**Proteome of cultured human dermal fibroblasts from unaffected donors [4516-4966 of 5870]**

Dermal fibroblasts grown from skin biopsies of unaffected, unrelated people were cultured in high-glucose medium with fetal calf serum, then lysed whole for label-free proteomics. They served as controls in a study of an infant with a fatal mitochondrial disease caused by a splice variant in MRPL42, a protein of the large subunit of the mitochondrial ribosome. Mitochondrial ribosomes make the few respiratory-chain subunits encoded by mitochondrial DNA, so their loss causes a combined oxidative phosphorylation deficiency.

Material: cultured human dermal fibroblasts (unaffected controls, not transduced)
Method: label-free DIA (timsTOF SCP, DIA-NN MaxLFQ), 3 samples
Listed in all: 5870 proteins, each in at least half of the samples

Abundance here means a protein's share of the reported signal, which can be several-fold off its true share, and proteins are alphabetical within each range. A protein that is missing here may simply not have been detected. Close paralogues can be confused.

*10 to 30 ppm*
Gene	Protein
AAR2	Protein AAR2 homolog
AARSD1	Alanyl-tRNA editing protein Aarsd1
ABCC10	ATP-binding cassette sub-family C member 10
ABHD11	sn-1-specific diacylglycerol lipase ABHD11
ABL1	Tyrosine-protein kinase ABL1
ACKR3	Atypical chemokine receptor 3
ADAMTS2	A disintegrin and metalloproteinase with thrombospondin motifs 2
ADCY7	Adenylate cyclase type 7
AKAP11	A-kinase anchor protein 11
AKTIP	AKT-interacting protein
ALDH16A1	Aldehyde dehydrogenase family 16 member A1
ALDH3B1	Aldehyde dehydrogenase family 3 member B1
ALG11	GDP-Man:Man(3)GlcNAc(2)-PP-Dol alpha-1,2-mannosyltransferase
ANAPC1	Anaphase-promoting complex subunit 1
ANKRD28	Serine/threonine-protein phosphatase 6 regulatory ankyrin repeat subunit A
ANKRD44	Serine/threonine-protein phosphatase 6 regulatory ankyrin repeat subunit B
AOX1	Aldehyde oxidase
AP1S1	AP-1 complex subunit sigma-1A
APTX	Aprataxin
ARHGAP22	Rho GTPase-activating protein 22
ARHGAP31	Rho GTPase-activating protein 31
ARHGEF18	Rho guanine nucleotide exchange factor 18
ARID4A	AT-rich interactive domain-containing protein 4A
ARID4B	AT-rich interactive domain-containing protein 4B
ARL2	ADP-ribosylation factor-like protein 2
ARL4C	ADP-ribosylation factor-like protein 4C
ARL6IP1	ADP-ribosylation factor-like protein 6-interacting protein 1
ARMH3	Armadillo-like helical domain-containing protein 3
ASAP3	Arf-GAP with SH3 domain, ANK repeat and PH domain-containing protein 3
ATF7IP	Activating transcription factor 7-interacting protein 1
ATP8B1	Phospholipid-transporting ATPase IC
ATP9A	Probable phospholipid-transporting ATPase IIA
ATXN1	Ataxin-1
BCAR3	Breast cancer anti-estrogen resistance protein 3
BECN1	Beclin-1
BIRC6	Dual E2 ubiquitin-conjugating enzyme/E3 ubiquitin-protein ligase BIRC6
BLOC1S1	Biogenesis of lysosome-related organelles complex 1 subunit 1
BLTP1	Bridge-like lipid transfer protein family member 1
BLTP2	Bridge-like lipid transfer protein family member 2
BMI1	Polycomb complex protein BMI-1
BMPER	BMP-binding endothelial regulator protein
BOLA3	BolA-like protein 3
BORCS6	BLOC-1-related complex subunit 6
BPHL	Serine hydrolase BPHL
C11orf54	Ester hydrolase C11orf54
C16orf87	UPF0547 protein C16orf87
C18orf21	UPF0711 protein C18orf21
C8orf33	UPF0488 protein C8orf33
CACNB3	Voltage-dependent L-type calcium channel subunit beta-3
CALCOCO1	Calcium-binding and coiled-coil domain-containing protein 1
CAMKK2	Calcium/calmodulin-dependent protein kinase kinase 2
CAMSAP1	Calmodulin-regulated spectrin-associated protein 1
CARD19	Caspase recruitment domain-containing protein 19
CASP4	Caspase-4
CBLB	E3 ubiquitin-protein ligase CBL-B
CCDC28A	Coiled-coil domain-containing protein 28A
CCN4	CCN family member 4
CD47	Leukocyte surface antigen CD47
CD55	Complement decay-accelerating factor
CDC23	Cell division cycle protein 23 homolog
CDC42EP2	Cdc42 effector protein 2
CDK12	Cyclin-dependent kinase 12
CDK2	Cyclin-dependent kinase 2
CDK5	Cyclin-dependent kinase 5
CDR2	Cerebellar degeneration-related protein 2
CELF2	CUGBP Elav-like family member 2
CFAP20	Cilia- and flagella-associated protein 20
CHCHD5	Coiled-coil-helix-coiled-coil-helix domain-containing protein 5
CHD1L	Chromodomain-helicase-DNA-binding protein 1-like
CHD8	Chromodomain-helicase-DNA-binding protein 8
CHM	Rab proteins geranylgeranyltransferase component A 1
CLCN7	H(+)/Cl(-) exchange transporter 7
CLUH	Clustered mitochondria protein homolog
CMSS1	Protein CMSS1
CNRIP1	CB1 cannabinoid receptor-interacting protein 1
COG7	Conserved oligomeric Golgi complex subunit 7
COL15A1	Collagen alpha-1(XV) chain
COL18A1	Collagen alpha-1(XVIII) chain
COX11	Cytochrome c oxidase assembly protein COX11, mitochondrial
CPEB4	Cytoplasmic polyadenylation element-binding protein 4
CRADD	Death domain-containing protein CRADD
CRBN	Protein cereblon
CROCC	Rootletin
CRTC3	CREB-regulated transcription coactivator 3
CSNK1G1	Casein kinase I isoform gamma-1
CTSO	Cathepsin O
CWC22	Pre-mRNA-splicing factor CWC22 homolog
CYB5R2	NADH-cytochrome b5 reductase 2
DAPK1	Death-associated protein kinase 1
DCAF5	DDB1- and CUL4-associated factor 5
DCAF7	DDB1- and CUL4-associated factor 7
DCP1B	mRNA-decapping enzyme 1B
DDX31	ATP-dependent DNA helicase DDX31
DENND5A	DENN domain-containing protein 5A
DEPTOR	DEP domain-containing mTOR-interacting protein
DGCR8	Microprocessor complex subunit DGCR8
DHFR	Dihydrofolate reductase
DIP2C	Disco-interacting protein 2 homolog C
DKK2	Dickkopf-related protein 2
DLC1	Rho GTPase-activating protein 7
DNAJC2	DnaJ homolog subfamily C member 2
DNAJC21	DnaJ homolog subfamily C member 21
DNAJC9	DnaJ homolog subfamily C member 9
DNMBP	Dynamin-binding protein
DOCK11	Dedicator of cytokinesis protein 11
DPCD	Protein DPCD
DR1	Protein Dr1
DTNB	Dystrobrevin beta
DVL3	Segment polarity protein dishevelled homolog DVL-3
EDF1	Endothelial differentiation-related factor 1
EIF2AK3	Eukaryotic translation initiation factor 2-alpha kinase 3
EIF2B5	Translation initiation factor eIF2B subunit epsilon
EIPR1	EARP and GARP complex-interacting protein 1
ELF1	ETS-related transcription factor Elf-1
ELP1	Elongator complex protein 1
EP400	E1A-binding protein p400
EPHB2	Ephrin type-B receptor 2
EPHB3	Ephrin type-B receptor 3
EPM2AIP1	EPM2A-interacting protein 1
ERF	ETS domain-containing transcription factor ERF
ERI1	3'-5' exoribonuclease 1
ERO1B	ERO1-like protein beta
EXOSC1	Exosome complex component CSL4
EXOSC7	Exosome complex component RRP42
F8A1	40-kDa huntingtin-associated protein
FADS3	Fatty acid desaturase 3
FAM180A	Protein FAM180A
FAM76A	Protein FAM76A
FBXO11	F-box only protein 11
FBXO22	F-box only protein 22
FBXO28	F-box only protein 28
FITM2	Acyl-coenzyme A diphosphatase FITM2
FLAD1	FAD synthase
FNBP4	Formin-binding protein 4
FRG1	Protein FRG1
FSIP2	Fibrous sheath-interacting protein 2
FSTL3	Follistatin-related protein 3
FTSJ1	tRNA (cytidine(32)/guanosine(34)-2'-O)-methyltransferase
GABPA	GA-binding protein alpha chain
GAK	Cyclin-G-associated kinase
GALE	UDP-glucose 4-epimerase
GALK1	Galactokinase
GALM	Galactose mutarotase
GALNT7	N-acetylgalactosaminyltransferase 7
GAS7	Growth arrest-specific protein 7
GDE1	Glycerophosphodiester phosphodiesterase 1
GFRA1	GDNF family receptor alpha-1
GK	Glycerol kinase
GLMP	Glycosylated lysosomal membrane protein
GLRX5	Glutaredoxin-related protein 5, mitochondrial
GLUL	Glutamine synthetase
GNA12	Guanine nucleotide-binding protein subunit alpha-12
GOSR1	Golgi SNAP receptor complex member 1
GPHN	Gephyrin
GPRIN1	G protein-regulated inducer of neurite outgrowth 1
GTF2E2	Transcription initiation factor IIE subunit beta
GTF3C4	General transcription factor 3C polypeptide 4
GTPBP10	GTP-binding protein 10
GUF1	Translation factor GUF1, mitochondrial
HDAC7	Histone deacetylase 7
HDHD2	Haloacid dehalogenase-like hydrolase domain-containing protein 2
HEATR5B	HEAT repeat-containing protein 5B
HECW2	E3 ubiquitin-protein ligase HECW2
HELZ	Probable helicase with zinc finger domain
HERPUD1	Homocysteine-responsive endoplasmic reticulum-resident ubiquitin-like domain member 1 protein
HNMT	Histamine N-methyltransferase
HSD17B6	17-beta-hydroxysteroid dehydrogenase type 6
HTRA2	Serine protease HTRA2, mitochondrial
IAH1	Isoamyl acetate-hydrolyzing esterase 1 homolog
IBTK	Inhibitor of Bruton tyrosine kinase
IFI35	Interferon-induced 35 kDa protein
IFIT3	Interferon-induced protein with tetratricopeptide repeats 3
IFT140	Intraflagellar transport protein 140 homolog
IFT74	Intraflagellar transport protein 74 homolog
INPP5K	Inositol polyphosphate 5-phosphatase K
INSR	Insulin receptor
INTS13	Integrator complex subunit 13
IQGAP3	Ras GTPase-activating-like protein IQGAP3
IREB2	Iron-responsive element-binding protein 2
ITM2B	Integral membrane protein 2B
JMY	Junction-mediating and -regulatory protein
JUN	Transcription factor Jun
JUP	Junction plakoglobin
KATNB1	Katanin p80 WD40 repeat-containing subunit B1
KCMF1	E3 ubiquitin-protein ligase KCMF1
KCTD5	BTB/POZ domain-containing protein KCTD5
KDM4B	Lysine-specific demethylase 4B
KIAA1191	Putative monooxygenase p33MONOX
KIAA1217	Sickle tail protein homolog
KIF13B	Kinesin-like protein KIF13B
KIF16B	Kinesin-like protein KIF16B
KIFAP3	Kinesin-associated protein 3
KLC4	Kinesin light chain 4
KRT34	Keratin, type I cuticular Ha4
L2HGDH	L-2-hydroxyglutarate dehydrogenase, mitochondrial
LACTB2	Endoribonuclease LACTB2
LAGE3	EKC/KEOPS complex subunit LAGE3
LIG4	DNA ligase 4
LMF2	Lipase maturation factor 2
LONP2	Lon protease homolog 2, peroxisomal
LOXL4	Lysyl oxidase homolog 4
LPAR1	Lysophosphatidic acid receptor 1
LPIN1	Phosphatidate phosphatase LPIN1
LRBA	Lipopolysaccharide-responsive and beige-like anchor protein
LRCH4	Leucine-rich repeat and calponin homology domain-containing protein 4
LRRC42	Leucine-rich repeat-containing protein 42
LRRC8A	Volume-regulated anion channel subunit LRRC8A
LSM14A	Protein LSM14 homolog A
LURAP1L	Leucine rich adaptor protein 1-like
MAGI3	Membrane-associated guanylate kinase, WW and PDZ domain-containing protein 3
MAOA	Amine oxidase [flavin-containing] A
MAPK9	Mitogen-activated protein kinase 9
MAPRE2	Microtubule-associated protein RP/EB family member 2
MAX	Protein max
MBD3	Methyl-CpG-binding domain protein 3
MCMBP	Mini-chromosome maintenance complex-binding protein
MDN1	Midasin
MED17	Mediator of RNA polymerase II transcription subunit 17
MED29	Mediator of RNA polymerase II transcription subunit 29
MED31	Mediator of RNA polymerase II transcription subunit 31
MED8	Mediator of RNA polymerase II transcription subunit 8
MEN1	Menin
METTL13	eEF1A lysine and N-terminal methyltransferase
METTL2B	tRNA N(3)-cytidine methyltransferase METTL2B
MFSD10	Major facilitator superfamily domain-containing protein 10
MGAT2	Alpha-1,6-mannosyl-glycoprotein 2-beta-N-acetylglucosaminyltransferase
MIEN1	Migration and invasion enhancer 1
MINDY2	Ubiquitin carboxyl-terminal hydrolase MINDY-2
MLYCD	Malonyl-CoA decarboxylase, mitochondrial
MMADHC	Cobalamin trafficking protein CblD
MORC3	MORC family CW-type zinc finger protein 3
MPG	DNA-3-methyladenine glycosylase
MPHOSPH6	M-phase phosphoprotein 6
MPP1	55 kDa erythrocyte membrane protein
MRPL13	Large ribosomal subunit protein uL13m
MRPL14	Large ribosomal subunit protein uL14m
MRPL35	Large ribosomal subunit protein bL35m
MRPS16	Small ribosomal subunit protein bS16m
MRPS24	Small ribosomal subunit protein uS3m
MTA3	Metastasis-associated protein MTA3
MTCL2	Microtubule cross-linking factor 2
MTIF2	Translation initiation factor IF-2, mitochondrial
MTX3	Metaxin-3
MVB12A	Multivesicular body subunit 12A
MYD88	Myeloid differentiation primary response protein MyD88
MYG1	MYG1 exonuclease
MYO10	Unconventional myosin-X
N4BP1	NEDD4-binding protein 1
NAB2	NGFI-A-binding protein 2
NAXD	ATP-dependent (S)-NAD(P)H-hydrate dehydratase
NCAPD2	Condensin complex subunit 1
NCAPH	Condensin complex subunit 2
NCBP2	Nuclear cap-binding protein subunit 2
NDEL1	Nuclear distribution protein nudE-like 1
NDUFAF4	NADH dehydrogenase [ubiquinone] 1 alpha subcomplex assembly factor 4
NDUFAF8	NADH dehydrogenase [ubiquinone] 1 alpha subcomplex assembly factor 8
NFATC4	Nuclear factor of activated T-cells, cytoplasmic 4
NFX1	Transcriptional repressor NF-X1
NHP2	H/ACA ribonucleoprotein complex subunit 2
NKTR	NK-tumor recognition protein
NOP9	Nucleolar protein 9
NPR3	Atrial natriuretic peptide receptor 3
NRBP2	Nuclear receptor-binding protein 2
NSRP1	Nuclear speckle splicing regulatory protein 1
NUBP1	Cytosolic Fe-S cluster assembly factor NUBP1
NUBPL	Iron-sulfur cluster transfer protein NUBPL
NUDT4	Diphosphoinositol polyphosphate phosphohydrolase 2
OBSL1	Obscurin-like protein 1
OCIAD2	OCIA domain-containing protein 2
OPHN1	Oligophrenin-1
ORC3	Origin recognition complex subunit 3
OTUD7B	OTU domain-containing protein 7B
OXR1	Oxidation resistance protein 1
P4HA3	Prolyl 4-hydroxylase subunit alpha-3
PARD3	Partitioning defective 3 homolog
PARP12	Protein mono-ADP-ribosyltransferase PARP12
PAXIP1	PAX-interacting protein 1
PAXX	Protein PAXX
PCDHGA4	Protocadherin gamma-A4
PCF11	Pre-mRNA cleavage complex 2 protein Pcf11
PCMTD1	Protein-L-isoaspartate O-methyltransferase domain-containing protein 1
PCYOX1L	Prenylcysteine oxidase 1-like
PDCD10	Programmed cell death protein 10
PDPR	Pyruvate dehydrogenase phosphatase regulatory subunit, mitochondrial
PDZRN3	E3 ubiquitin-protein ligase PDZRN3
PEX1	Peroxisomal ATPase PEX1
PGP	Glycerol-3-phosphate phosphatase
PHKA1	Phosphorylase b kinase regulatory subunit alpha, skeletal muscle isoform
PI4K2B	Phosphatidylinositol 4-kinase type 2-beta
PIAS2	E3 SUMO-protein ligase PIAS2
PIGG	GPI ethanolamine phosphate transferase 2, catalytic subunit
PIGN	GPI ethanolamine phosphate transferase 1
PIGT	GPI-anchor transamidase component PIGT
PIH1D1	PIH1 domain-containing protein 1
PIK3R1	Phosphatidylinositol 3-kinase regulatory subunit alpha
PINX1/SOX7	PIN2/TERF1-interacting telomerase inhibitor 1
PLD2	Phospholipase D2
PLEKHF1	Pleckstrin homology domain-containing family F member 1
PNISR	Arginine/serine-rich protein PNISR
PNKD	Probable thioesterase PNKD
PNPLA2	Patatin-like phospholipase domain-containing protein 2
PNPLA4	Patatin-like phospholipase domain-containing protein 4
PNPLA8	Calcium-independent phospholipase A2-gamma
POLD3	DNA polymerase delta subunit 3
POLR1F	DNA-directed RNA polymerase I subunit RPA43
POLR2H	DNA-directed RNA polymerases I, II, and III subunit RPABC3
POLR3A	DNA-directed RNA polymerase III subunit RPC1
POLR3E	DNA-directed RNA polymerase III subunit RPC5
PPIL2	RING-type E3 ubiquitin-protein ligase PPIL2
PRORP	Mitochondrial ribonuclease P catalytic subunit
PRUNE2	Protein prune homolog 2
PSMG1	Proteasome assembly chaperone 1
PTPN2	Tyrosine-protein phosphatase non-receptor type 2
PTPN9	Tyrosine-protein phosphatase non-receptor type 9
PUDP	Pseudouridine-5'-phosphatase
PYROXD1	Pyridine nucleotide-disulfide oxidoreductase domain-containing protein 1
QPCTL	Glutaminyl-peptide cyclotransferase-like protein
QRSL1	Glutamyl-tRNA(Gln) amidotransferase subunit A, mitochondrial
R3HDM4	R3H domain-containing protein 4
RAB3D	Ras-related protein Rab-3D
RABGAP1L	Rab GTPase-activating protein 1-like
RABGGTB	Geranylgeranyl transferase type-2 subunit beta
RABIF	Guanine nucleotide exchange factor MSS4
RAF1	RAF proto-oncogene serine/threonine-protein kinase
RALGPS2	Ras-specific guanine nucleotide-releasing factor RalGPS2
RAP2A	Ras-related protein Rap-2a
RBCK1	RanBP-type and C3HC4-type zinc finger-containing protein 1
RBSN	Rabenosyn-5
RFC2	Replication factor C subunit 2
RICTOR	Rapamycin-insensitive companion of mTOR
RIMS1	Regulating synaptic membrane exocytosis protein 1
RIN3	Ras and Rab interactor 3
RMND5A	E3 ubiquitin-protein transferase RMND5A
RPAP3	RNA polymerase II-associated protein 3
RPL22L1	Ribosomal protein eL22-like
RPL38	Large ribosomal subunit protein eL38
RPUSD2	Pseudouridylate synthase RPUSD2
RSPRY1	RING finger and SPRY domain-containing protein 1
RTL8C	Retrotransposon Gag-like protein 8C
RUFY3	Protein RUFY3
SAP30	Histone deacetylase complex subunit SAP30
SAP30BP	SAP30-binding protein
SBF2	Myotubularin-related protein 13
SCLY	Selenocysteine lyase
SCRN3	Secernin-3
SDSL	Serine dehydratase-like
SEC14L2	SEC14-like protein 2
SENP3	Sentrin-specific protease 3
SEPTIN6	Septin-6
SERINC1	Serine incorporator 1
SERPINB7	Serpin B7
SH3BP5L	SH3 domain-binding protein 5-like
SIPA1	Signal-induced proliferation-associated protein 1
SLC12A9	Solute carrier family 12 member 9
SLC25A10	Mitochondrial dicarboxylate carrier
SLC26A11	Sodium-independent sulfate anion transporter
SLC38A2	Sodium-coupled neutral amino acid symporter 2
SLU7	Pre-mRNA-splicing factor SLU7
SMAD1	Mothers against decapentaplegic homolog 1
SMAD2	Mothers against decapentaplegic homolog 2
SMAP1	Stromal membrane-associated protein 1
SMARCAD1	SWI/SNF-related matrix-associated actin-dependent regulator of chromatin subfamily A containing DEAD/H box 1
SMARCD1	SWI/SNF-related matrix-associated actin-dependent regulator of chromatin subfamily D member 1
SMG8	Nonsense-mediated mRNA decay factor SMG8
SMNDC1	Survival of motor neuron-related-splicing factor 30
SMPDL3A	Cyclic GMP-AMP phosphodiesterase SMPDL3A
SMURF2	E3 ubiquitin-protein ligase SMURF2
SMYD5	Protein-lysine N-trimethyltransferase SMYD5
SNCG	Gamma-synuclein
SNX19	Sorting nexin-19
SNX24	Sorting nexin-24
SORBS3	Vinexin
SOWAHC	Ankyrin repeat domain-containing protein SOWAHC
SPAG7	Sperm-associated antigen 7
SPC24	Kinetochore protein Spc24
SPEN	Msx2-interacting protein
SSH1	Protein phosphatase Slingshot homolog 1
STEAP1	STEAP1 protein
STK11	Serine/threonine-protein kinase STK11
STK4	Serine/threonine-protein kinase 4
STRN4	Striatin-4
SYDE1	Rho GTPase-activating protein SYDE1
SYF2	Pre-mRNA-splicing factor SYF2
TANC2	Protein TANC2
TANK	TRAF family member-associated NF-kappa-B activator
TAP1	Antigen peptide transporter 1
TBC1D23	TBC1 domain family member 23
TBC1D8B	TBC1 domain family member 8B
TBCK	TBC domain-containing protein kinase-like protein
TBX3	T-box transcription factor TBX3
TCEAL5/TCEAL6/TCEAL3	Transcription elongation factor A protein-like 5
TCF4	Transcription factor 4
TDRD3	Tudor domain-containing protein 3
TGM3	Protein-glutamine gamma-glutamyltransferase E
TIMM21	Mitochondrial import inner membrane translocase subunit Tim21
TLE1	Transducin-like enhancer protein 1
TLR3	Toll-like receptor 3
TMBIM1	Protein lifeguard 3
TMEM126A	Transmembrane protein 126A
TMEM209	Transmembrane protein 209
TMEM230	Transmembrane protein 230
TMEM70	Transmembrane protein 70, mitochondrial
TMEM9B	Transmembrane protein 9B
TOP3B	DNA topoisomerase 3-beta-1
TOR3A	Torsin-3A
TPCN1	Two pore channel protein 1
TPMT	Thiopurine S-methyltransferase
TRAPPC2L	Trafficking protein particle complex subunit 2-like protein
TRIM26	Tripartite motif-containing protein 26
TRIM5	Tripartite motif-containing protein 5
TRMT61B	tRNA (adenine(58)-N(1))-methyltransferase, mitochondrial
TRRAP	Transformation/transcription domain-associated protein
TSPYL1	Testis-specific Y-encoded-like protein 1
TTC28	Tetratricopeptide repeat protein 28
TTC7B	Tetratricopeptide repeat protein 7B
TUBB4A	Tubulin beta-4A chain
TUBGCP4	Gamma-tubulin complex component 4
TUBGCP6	Gamma-tubulin complex component 6
TXNL4A	Thioredoxin-like protein 4A
UBE2L6	Ubiquitin/ISG15-conjugating enzyme E2 L6
UBR5	E3 ubiquitin-protein ligase UBR5
UBR7	Putative E3 ubiquitin-protein ligase UBR7
UCK2	Uridine-cytidine kinase 2
URI1	Unconventional prefoldin RPB5 interactor 1
USP11	Ubiquitin carboxyl-terminal hydrolase 11
USP25	Ubiquitin carboxyl-terminal hydrolase 25
USP46	Ubiquitin carboxyl-terminal hydrolase 46
UTP23	rRNA-processing protein UTP23 homolog
VAV2	Guanine nucleotide exchange factor VAV2
VMA12	Vacuolar ATPase assembly protein VMA12
VPS33B	Vacuolar protein sorting-associated protein 33B
WDR19	WD repeat-containing protein 19
WDR20	WD repeat-containing protein 20
WDR24	GATOR2 complex protein WDR24
WDR35	WD repeat-containing protein 35
WDR45B	WD repeat domain phosphoinositide-interacting protein 3
WDR59	GATOR2 complex protein WDR59
XIAP	E3 ubiquitin-protein ligase XIAP
XPO5	Exportin-5
YEATS4	YEATS domain-containing protein 4
ZBTB1	Zinc finger and BTB domain-containing protein 1
ZBTB47	Zinc finger and BTB domain-containing protein 47
ZEB2	Zinc finger E-box-binding homeobox 2
ZGPAT	Zinc finger CCCH-type with G patch domain-containing protein
ZKSCAN1	Zinc finger protein with KRAB and SCAN domains 1
ZMYND8	MYND-type zinc finger-containing chromatin reader ZMYND8
ZNF143	Zinc finger protein 143
ZNF428	Zinc finger protein 428
ZNRD2	Protein ZNRD2
ZSCAN18	Zinc finger and SCAN domain-containing protein 18
ZYG11B	Protein zyg-11 homolog B